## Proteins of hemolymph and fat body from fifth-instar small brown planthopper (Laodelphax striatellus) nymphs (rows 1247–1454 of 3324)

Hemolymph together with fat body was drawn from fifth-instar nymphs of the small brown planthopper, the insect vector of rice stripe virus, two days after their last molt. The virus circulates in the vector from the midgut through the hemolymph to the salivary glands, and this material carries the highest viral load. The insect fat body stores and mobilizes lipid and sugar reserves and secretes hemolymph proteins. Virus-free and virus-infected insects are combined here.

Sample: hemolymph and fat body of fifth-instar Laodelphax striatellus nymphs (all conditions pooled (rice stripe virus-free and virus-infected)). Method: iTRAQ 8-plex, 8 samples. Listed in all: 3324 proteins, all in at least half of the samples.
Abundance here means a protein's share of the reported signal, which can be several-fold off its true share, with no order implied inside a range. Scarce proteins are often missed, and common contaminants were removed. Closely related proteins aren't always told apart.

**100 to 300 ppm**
Id	Name	Organism
ATP20	sp_Q12233_ATPN_YEAST ATP synthase subunit g, mitochondrial	Saccharomyces cerevisiae
Cluster-10052.0	XP_002160955.1 PREDICTED: V-type proton ATPase subunit B	Hydra vulgaris
Cluster-10120.0	XP_004346165.1 neuron-specific enolase	Capsaspora owczarzaki
Cluster-10245.0	KFD50983.1 hypothetical protein M513_08166	Trichuris suis
Cluster-10576.0	PRP83494.1 hypothetical protein PROFUN_04368	Planoprotostelium fungivorum
Cluster-10790.0	KNC83642.1 glucose 1-dehydrogenase	Sphaeroforma arctica
Cluster-10795.0	ACN51892.1 glutamine-oxaloacetic transaminase, partial	Daphnia magna
Cluster-10934.0	XP_002738545.1 PREDICTED: proteasome subunit beta type-6-like	Saccoglossus kowalevskii
Cluster-10935.0	XP_002740669.1 PREDICTED: proteasome subunit alpha type-2-like	Saccoglossus kowalevskii
Cluster-11084.0	XP_023346048.1 eukaryotic translation initiation factor 3 subunit E-B-like	Eurytemora affinis
Cluster-11313.0	CEL67296.1 TPA: GMP synthase [glutamine-hydrolyzing]	Neospora caninum
Cluster-11325.0	XP_022779560.1 LOW QUALITY PROTEIN: 60S ribosomal protein L13-like	Stylophora pistillata
Cluster-11524.0	XP_014672562.1 PREDICTED: cytochrome c oxidase subunit 6B1-like	Priapulus caudatus
Cluster-12003.0	XP_022204957.1 probable eukaryotic translation initiation factor 5	Nilaparvata lugens
Cluster-12162.0	CDJ50235.1 hypothetical protein EBH_0031960	Eimeria brunetti
Cluster-12369.0	XP_780193.1 PREDICTED: proliferation-associated protein 2G4	Strongylocentrotus purpuratus
Cluster-12425.0	CEF68758.1 Polyubiquitin-C	Strongyloides ratti
Cluster-12538.0	GAU93465.1 hypothetical protein RvY_05401-1	Ramazzottius varieornatus
Cluster-12563.0	PRP76456.1 hypothetical protein PROFUN_15189	Planoprotostelium fungivorum
Cluster-12772.0	EDQ91618.1 predicted protein	Monosiga brevicollis
Cluster-12836.0	CEM30980.1 unnamed protein product	Vitrella brassicaformis
Cluster-2051.0	XP_018917689.1 PREDICTED: cytosolic non-specific dipeptidase	Bemisia tabaci
Cluster-2057.0	XP_022204486.1 60S ribosomal protein L16 isoform X2	Nilaparvata lugens
Cluster-3262.0	EDO44684.1 predicted protein	Nematostella vectensis
Cluster-3911.0	XP_013774143.1 60S ribosomal protein L22-like	Limulus polyphemus
Cluster-4510.0	XP_020913244.1 FACT complex subunit SSRP1-like isoform X2	Exaiptasia pallida
Cluster-4668.0	PIK49759.1 Peptidyl-prolyl cis-trans isomerase, FKBP-type	Apostichopus japonicus
Cluster-4705.0	PRP84959.1 acyl carrier protein 1	Planoprotostelium fungivorum
Cluster-4725.0	XP_022189116.1 cyclin-dependent kinase 11B	Nilaparvata lugens
Cluster-4863.0	PSN52741.1 hypothetical protein C0J52_06157	Blattella germanica
Cluster-5186.0	XP_009044308.1 hypothetical protein LOTGIDRAFT_184767	Lottia gigantea
Cluster-5328.0	XP_002128866.1 PREDICTED: ruvB-like 1	Ciona intestinalis
Cluster-5568.0	KCV69709.1 calmodulin	Fonticula alba
Cluster-605.0	XP_023724074.1 transcription factor BTF3 homolog 4	Cryptotermes secundus
Cluster-6273.0	XP_001637595.1 predicted protein	Nematostella vectensis
Cluster-683.0	XP_023017500.1 cytochrome c oxidase subunit 4 isoform 1, mitochondrial-like	Leptinotarsa decemlineata
Cluster-7160.0	ACJ04082.1 ribosomal-like protein	Pectinaria gouldii
Cluster-7170.0	OEH73968.1 putative prohibitin	Cyclospora cayetanensis
Cluster-7560.0	KNC80432.1 hypothetical protein SARC_07203	Sphaeroforma arctica
Cluster-7591.10054	XP_022193516.1 alpha-tocopherol transfer protein-like	Nilaparvata lugens
Cluster-7591.10500	XP_022186857.1 uncharacterized protein LOC111045711	Nilaparvata lugens
Cluster-7591.10576	XP_022202205.1 LOW QUALITY PROTEIN: uncharacterized protein LOC111058927	Nilaparvata lugens
Cluster-7591.10622	XP_012259805.1 mannose-6-phosphate isomerase	Athalia rosae
Cluster-7591.10711	XP_022197020.1 ER membrane protein complex subunit 4	Nilaparvata lugens
Cluster-7591.10736	XP_022206240.1 serine..threonine-protein phosphatase 2B catalytic subunit 3-like isoform X9	Nilaparvata lugens
Cluster-7591.10749	XP_022197191.1 integral membrane protein 2B	Nilaparvata lugens
Cluster-7591.1081	XP_022198351.1 uncharacterized protein LOC111055450	Nilaparvata lugens
Cluster-7591.10998	AGZ04926.1 odorant binding protein 7	Laodelphax striatellus
Cluster-7591.11028	AFQ30997.1 GTP-binding protein Rheb	Nilaparvata lugens
Cluster-7591.11105	ASL04985.1 putative conserved secreted protein	Nilaparvata lugens
Cluster-7591.11157	XP_022203796.1 ubiquitin carboxyl-terminal hydrolase 14-like	Nilaparvata lugens
Cluster-7591.11164	AMZ00364.1 Ras superfamily small GTPase	Nilaparvata lugens
Cluster-7591.11177	XP_022189743.1 60S ribosomal protein L27a	Nilaparvata lugens
Cluster-7591.11420	XP_022196643.1 elongation factor 1-alpha isoform X2	Nilaparvata lugens
Cluster-7591.11440	AQT27071.1 putative L-allo-threonine aldolase-like protein	Nilaparvata lugens
Cluster-7591.11467	XP_022198002.1 uncharacterized protein LOC111055142	Nilaparvata lugens
Cluster-7591.11481	XP_022204145.1 uncharacterized protein LOC111060775	Nilaparvata lugens
Cluster-7591.11565	XP_022195875.1 receptor expression-enhancing protein 5 isoform X1	Nilaparvata lugens
Cluster-7591.11670	PSN31544.1 FACT complex subunit Ssrp1	Blattella germanica
Cluster-7591.11967	XP_022193209.1 myelin expression factor 2-like	Nilaparvata lugens
Cluster-7591.12041	XP_022193947.1 cytochrome c oxidase subunit 6B2-like	Nilaparvata lugens
Cluster-7591.12144	XP_022191527.1 26S proteasome non-ATPase regulatory subunit 4	Nilaparvata lugens
Cluster-7591.12150	XP_022195979.1 ninjurin-2-like	Nilaparvata lugens
Cluster-7591.12284	XP_022194729.1 flavin reductase ..NADPH..	Nilaparvata lugens
Cluster-7591.12291	XP_023717374.1 signal recognition particle 54 kDa protein	Cryptotermes secundus
Cluster-7591.12332	XP_022191741.1 39S ribosomal protein L47, mitochondrial-like	Nilaparvata lugens
Cluster-7591.12341	XP_022186938.1 heterogeneous nuclear ribonucleoprotein K-like	Nilaparvata lugens
Cluster-7591.12449	XP_022201656.1 exonuclease 3'-5' domain-containing protein 2-like, partial	Nilaparvata lugens
Cluster-7591.12679	XP_022193124.1 muscle LIM protein Mlp84B-like isoform X1	Nilaparvata lugens
Cluster-7591.12709	XP_023708615.1 E3 ubiquitin-protein ligase MIB2	Cryptotermes secundus
Cluster-7591.12768	XP_022202026.1 alpha-tocopherol transfer protein-like	Nilaparvata lugens
Cluster-7591.12860	XP_022192736.1 uncharacterized protein LOC111050696	Nilaparvata lugens
Cluster-7591.13011	XP_022205318.1 26S proteasome non-ATPase regulatory subunit 14	Nilaparvata lugens
Cluster-7591.13130	XP_022188485.1 signal peptidase complex catalytic subunit SEC11A	Nilaparvata lugens
Cluster-7591.13312	XP_022202921.1 peptidyl-prolyl cis-trans isomerase FKBP8	Nilaparvata lugens
Cluster-7591.13343	XP_022196514.1 B-cell receptor-associated protein 31	Nilaparvata lugens
Cluster-7591.13347	XP_022202926.1 eukaryotic translation initiation factor 1A, X-chromosomal-like	Nilaparvata lugens
Cluster-7591.13572	XP_022202209.1 LOW QUALITY PROTEIN: pantothenate kinase 4-like	Nilaparvata lugens
Cluster-7591.13574	XP_022194505.1 uncharacterized protein LOC111052179	Nilaparvata lugens
Cluster-7591.13802	XP_022189908.1 synaptophysin-like	Nilaparvata lugens
Cluster-7591.13828	XP_022192163.1 uncharacterized protein LOC111050194 isoform X1	Nilaparvata lugens
Cluster-7591.14027	AEY80034.1 glutathione S-transferase D1	Laodelphax striatellus
Cluster-7591.14070	XP_022203485.1 39S ribosomal protein L38, mitochondrial-like	Nilaparvata lugens
Cluster-7591.14087	AIW79965.1 cytochrome P450 CYP404B2	Nilaparvata lugens
Cluster-7591.14111	XP_014241068.1 glycerol-3-phosphate acyltransferase 4	Cimex lectularius
Cluster-7591.14149	XP_022202092.1 pyridine nucleotide-disulfide oxidoreductase domain-containing protein 2-like	Nilaparvata lugens
Cluster-7591.14159	XP_022194992.1 eukaryotic peptide chain release factor GTP-binding subunit ERF3A	Nilaparvata lugens
Cluster-7591.14268	XP_022198593.1 alpha-actinin, sarcomeric	Nilaparvata lugens
Cluster-7591.14697	XP_022192842.1 importin subunit alpha-7	Nilaparvata lugens
Cluster-7591.14791	XP_012274406.1 histone deacetylase Rpd3	Orussus abietinus
Cluster-7591.14827	XP_022207416.1 glutamate--cysteine ligase regulatory subunit	Nilaparvata lugens
Cluster-7591.14858	XP_022195555.1 cAMP-dependent protein kinase catalytic subunit-like	Nilaparvata lugens
Cluster-7591.14957	XP_022184531.1 cytosol aminopeptidase-like	Nilaparvata lugens
Cluster-7591.15159	XP_022196372.1 protein phosphatase 1 regulatory subunit 7 isoform X1	Nilaparvata lugens
Cluster-7591.15232	XP_012289203.1 alpha-tocopherol transfer protein-like isoform X1	Orussus abietinus
Cluster-7591.15293	XP_022203549.1 mannose-1-phosphate guanyltransferase alpha-A	Nilaparvata lugens
Cluster-7591.15306	XP_022198890.1 acyl-protein thioesterase 1	Nilaparvata lugens
Cluster-7591.15310	XP_022190663.1 polypeptide N-acetylgalactosaminyltransferase 5	Nilaparvata lugens
Cluster-7591.15324	XP_022194967.1 26S proteasome non-ATPase regulatory subunit 1-like	Nilaparvata lugens
Cluster-7591.15800	XP_022204840.1 ubiquitin carboxyl-terminal hydrolase 5	Nilaparvata lugens
Cluster-7591.15910	XP_022193994.1 UBX domain-containing protein 4-like	Nilaparvata lugens
Cluster-7591.15937	XP_022207414.1 glyoxylate reductase..hydroxypyruvate reductase-like	Nilaparvata lugens
Cluster-7591.16003	EFC50230.1 predicted protein	Naegleria gruberi
Cluster-7591.1608	XP_022194512.1 uncharacterized protein LOC111052184	Nilaparvata lugens
Cluster-7591.16158	XP_022201681.1 protein Skeletor, isoforms B..C-like, partial	Nilaparvata lugens
Cluster-7591.16248	XP_022186113.1 glycogen-binding subunit 76A	Nilaparvata lugens
Cluster-7591.16701	XP_022203542.1 protein MON2 homolog	Nilaparvata lugens
Cluster-7591.16803	XP_022192805.1 mannosyl-oligosaccharide alpha-1,2-mannosidase IA	Nilaparvata lugens
Cluster-7591.16951	XP_022197717.1 major facilitator superfamily domain-containing protein 6	Nilaparvata lugens
Cluster-7591.17011	XP_022204651.1 secretory carrier-associated membrane protein 1-like isoform X3	Nilaparvata lugens
Cluster-7591.1705	XP_022191308.1 conserved oligomeric Golgi complex subunit 5	Nilaparvata lugens
Cluster-7591.17093	XP_022202582.1 cytosol aminopeptidase-like	Nilaparvata lugens
Cluster-7591.17162	XP_022196267.1 protein held out wings	Nilaparvata lugens
Cluster-7591.17219	XP_022194073.1 28S ribosomal protein S21, mitochondrial	Nilaparvata lugens
Cluster-7591.17462	XP_022194946.1 LOW QUALITY PROTEIN: prolyl 4-hydroxylase subunit alpha-2-like	Nilaparvata lugens
Cluster-7591.17621	XP_022187819.1 serine..threonine-protein kinase OSR1 isoform X2	Nilaparvata lugens
Cluster-7591.18001	XP_022199257.1 cleavage and polyadenylation specificity factor subunit CG7185	Nilaparvata lugens
Cluster-7591.18164	XP_002430586.1 protein ROP, putative	Pediculus humanus
Cluster-7591.18259	XP_022191583.1 signal transducer and activator of transcription 5B isoform X1	Nilaparvata lugens
Cluster-7591.18466	XP_022196090.1 protein penguin	Nilaparvata lugens
Cluster-7591.18497	XP_018916312.1 PREDICTED: uncharacterized aarF domain-containing protein kinase 1-like	Bemisia tabaci
Cluster-7591.18698	XP_022201970.1 transmembrane protein 70 homolog, mitochondrial	Nilaparvata lugens
Cluster-7591.18728	XP_022198951.1 prostatic acid phosphatase-like, partial	Nilaparvata lugens
Cluster-7591.18810	XP_022197919.1 tuberin	Nilaparvata lugens
Cluster-7591.18928	XP_022197833.1 glucose-induced degradation protein 8 homolog	Nilaparvata lugens
Cluster-7591.19082	XP_022198124.1 carbonic anhydrase 1	Nilaparvata lugens
Cluster-7591.19087	XP_022183809.1 GTP-binding protein 128up	Nilaparvata lugens
Cluster-7591.19254	XP_022202668.1 calumenin isoform X2	Nilaparvata lugens
Cluster-7591.19299	XP_022187745.1 LOW QUALITY PROTEIN: choline transporter-like protein 1	Nilaparvata lugens
Cluster-7591.1930	XP_022192255.1 carnitine O-palmitoyltransferase 2, mitochondrial	Nilaparvata lugens
Cluster-7591.19435	XP_022197142.1 dnaJ homolog subfamily C member 7-like isoform X1	Nilaparvata lugens
Cluster-7591.19451	XP_022189329.1 venom serine carboxypeptidase-like	Nilaparvata lugens
Cluster-7591.19522	XP_022195853.1 protein transport protein Sec61 subunit beta-like	Nilaparvata lugens
Cluster-7591.19649	XP_022200095.1 probable protein phosphatase 2C 58	Nilaparvata lugens
Cluster-7591.19688	XP_022199260.1 D-2-hydroxyglutarate dehydrogenase, mitochondrial-like	Nilaparvata lugens
Cluster-7591.19714	XP_022195804.1 protein RCC2 homolog	Nilaparvata lugens
Cluster-7591.19757	XP_022190469.1 glutaredoxin-3	Nilaparvata lugens
Cluster-7591.19764	XP_022185750.1 NADH dehydrogenase ..ubiquinone.. complex I, assembly factor 6-like	Nilaparvata lugens
Cluster-7591.19892	ASK06160.1 haem peroxidase	Nilaparvata lugens
Cluster-7591.19944	XP_022183842.1 paired amphipathic helix protein Sin3b-like isoform X1	Nilaparvata lugens
Cluster-7591.20022	XP_022196017.1 tyrosine-protein kinase shark	Nilaparvata lugens
Cluster-7591.20419	XP_022203763.1 uncharacterized protein LOC111060409 isoform X3	Nilaparvata lugens
Cluster-7591.20437	XP_022197076.1 retinol dehydrogenase 12-like isoform X1	Nilaparvata lugens
Cluster-7591.205	XP_021339487.1 40S ribosomal protein S24-like, partial	Mizuhopecten yessoensis
Cluster-7591.20505	XP_019549017.1 PREDICTED: probable pseudouridine-5'-phosphatase isoform X1	Aedes albopictus
Cluster-7591.20638	XP_022197579.1 39S ribosomal protein L9, mitochondrial	Nilaparvata lugens
Cluster-7591.20703	XP_022203242.1 ethanolamine-phosphate cytidylyltransferase isoform X2	Nilaparvata lugens
Cluster-7591.20859	XP_022203519.1 E3 ubiquitin-protein ligase MIB2-like, partial	Nilaparvata lugens
Cluster-7591.21400	XP_015761200.1 PREDICTED: 60S ribosomal protein L12-like	Acropora digitifera
Cluster-7591.21648	XP_011295965.2 PREDICTED: putative mediator of RNA polymerase II transcription subunit 26, partial	Musca domestica
Cluster-7591.22039	XP_022189101.1 vacuolar protein sorting-associated protein 29	Nilaparvata lugens
Cluster-7591.22355	AIN44104.1 multidrug resistance-associated protein 4-like protein	Laodelphax striatellus
Cluster-7591.22405	XP_022198706.1 UDP-glucuronosyltransferase 2B10-like	Nilaparvata lugens
Cluster-7591.22535	XP_022198538.1 LOW QUALITY PROTEIN: probable leucine--tRNA ligase, mitochondrial, partial	Nilaparvata lugens
Cluster-7591.22613	XP_022199385.1 probable cysteine--tRNA ligase, mitochondrial	Nilaparvata lugens
Cluster-7591.22648	XP_022190025.1 cleavage and polyadenylation specificity factor subunit 5	Nilaparvata lugens
Cluster-7591.22990	AGN52801.1 cytochrome P450, partial	Laodelphax striatellus
Cluster-7591.23020	XP_022186155.1 KH domain-containing, RNA-binding, signal transduction-associated protein 3-like isoform X3	Nilaparvata lugens
Cluster-7591.23025	XP_022194121.1 ragulator complex protein LAMTOR1	Nilaparvata lugens
Cluster-7591.2661	XP_022194420.1 superkiller viralicidic activity 2-like 2	Nilaparvata lugens
Cluster-7591.3052	XP_022202961.1 NADH dehydrogenase [ubiquinone] iron-sulfur protein 6, mitochondrial	Nilaparvata lugens
Cluster-7591.3146	XP_022207603.1 28S ribosomal protein S31, mitochondrial-like	Nilaparvata lugens
Cluster-7591.3965	XP_022196883.1 peroxisomal membrane protein PEX14	Nilaparvata lugens
Cluster-7591.3998	PSN53273.1 Spermidine synthase	Blattella germanica
Cluster-7591.4214	XP_022185931.1 uncharacterized protein LOC111044961	Nilaparvata lugens
Cluster-7591.4418	XP_022191524.1 splicing factor 3B subunit 2	Nilaparvata lugens
Cluster-7591.4633	XP_022195988.1 putative hydroxypyruvate isomerase	Nilaparvata lugens
Cluster-7591.4732	XP_022191462.1 28S ribosomal protein S27, mitochondrial-like	Nilaparvata lugens
Cluster-7591.5215	XP_022185008.1 apoptosis inhibitor 5 isoform X2	Nilaparvata lugens
Cluster-7591.5579	XP_014243621.1 nucleolar GTP-binding protein 2	Cimex lectularius
Cluster-7591.5706	XP_022196085.1 eukaryotic translation initiation factor 3 subunit G-like	Nilaparvata lugens
Cluster-7591.5889	XP_022189810.1 phenylalanine--tRNA ligase alpha subunit	Nilaparvata lugens
Cluster-7591.6280	XP_022190551.1 endothelin-converting enzyme homolog isoform X1	Nilaparvata lugens
Cluster-7591.6351	XP_023710152.1 uncharacterized protein LOC111865939	Cryptotermes secundus
Cluster-7591.6356	XP_022202606.1 mitochondrial carrier homolog 2 isoform X1	Nilaparvata lugens
Cluster-7591.6429	XP_022195410.1 vascular endothelial growth factor receptor 1-like	Nilaparvata lugens
Cluster-7591.6818	XP_022195487.1 28S ribosomal protein S33, mitochondrial	Nilaparvata lugens
Cluster-7591.6900	XP_022204366.1 40S ribosomal protein S2-like	Nilaparvata lugens
Cluster-7591.7232	XP_022191165.1 striatin-3	Nilaparvata lugens
Cluster-7591.7639	XP_022199388.1 39S ribosomal protein L41, mitochondrial-like isoform X2	Nilaparvata lugens
Cluster-7591.7762	XP_022195548.1 probable signal peptidase complex subunit 2	Nilaparvata lugens
Cluster-7591.7897	XP_014249385.1 inosine-5'-monophosphate dehydrogenase 1 isoform X1	Cimex lectularius
Cluster-7591.7913	XP_022187878.1 voltage-dependent anion-selective channel-like	Nilaparvata lugens
Cluster-7591.8211	XP_022201576.1 leukocyte elastase inhibitor-like isoform X4	Nilaparvata lugens
Cluster-7591.8232	XP_022198658.1 uncharacterized protein LOC111055700	Nilaparvata lugens
Cluster-7591.8387	XP_022197678.1 insulin-like growth factor 2 mRNA-binding protein 2	Nilaparvata lugens
Cluster-7591.8412	XP_022185155.1 syntaxin PEP12	Nilaparvata lugens
Cluster-7591.9083	XP_022185556.1 esterase E4-like	Nilaparvata lugens
Cluster-7591.9147	PNF38166.1 hypothetical protein B7P43_G14228, partial	Cryptotermes secundus
Cluster-7591.9154	XP_022195124.1 nucleolin-like, partial	Nilaparvata lugens
Cluster-7591.9155	XP_022195124.1 nucleolin-like, partial	Nilaparvata lugens
Cluster-7591.9166	XP_022199965.1 ufm1-specific protease 2 isoform X1	Nilaparvata lugens
Cluster-7591.9289	XP_022191668.1 CDK5 regulatory subunit-associated protein 3-like	Nilaparvata lugens
Cluster-7591.9354	APA33984.1 seminal fluid protein	Nilaparvata lugens
Cluster-7591.9836	XP_022185104.1 39S ribosomal protein L12, mitochondrial	Nilaparvata lugens
Cluster-7889.0	OQR77981.1 peptidyl-prolyl cis-trans isomerase NIMA-interacting 1-like	Tropilaelaps mercedesae
Cluster-789.0	XP_003745433.1 PREDICTED: NADH-ubiquinone oxidoreductase subunit 8 isoform X1	Galendromus occidentalis
Cluster-8641.0	XP_014255122.1 protein singed	Cimex lectularius
Cluster-8672.0	XP_002431732.1 Hydroxymethylglutaryl-CoA synthase, putative	Pediculus humanus
Cluster-8711.0	KNC23152.1 hypothetical protein FF38_11117	Lucilia cuprina
Cluster-8761.0	XP_001642001.1 predicted protein	Nematostella vectensis
Cluster-8838.0	XP_022197094.1 huntingtin-like	Nilaparvata lugens
Cluster-8977.0	XP_022199699.1 cathepsin B-like	Nilaparvata lugens
Cluster-9239.0	CCW67978.1 unnamed protein product	Phytomonas sp. isolate Hart1
Cluster-9280.0	XP_022194589.1 DNA-directed RNA polymerase I subunit RPA1	Nilaparvata lugens
Cluster-9445.0	AQT27211.1 putative 3-isopropylmalate dehydrogenase, partial	Nilaparvata lugens
Cluster-9879.1	XP_017066099.1 PREDICTED: glucose-6-phosphate isomerase	Drosophila eugracilis
ish1	sp_Q9Y7X6_ISH1_SCHPO Stress response protein ish1	Schizosaccharomyces pombe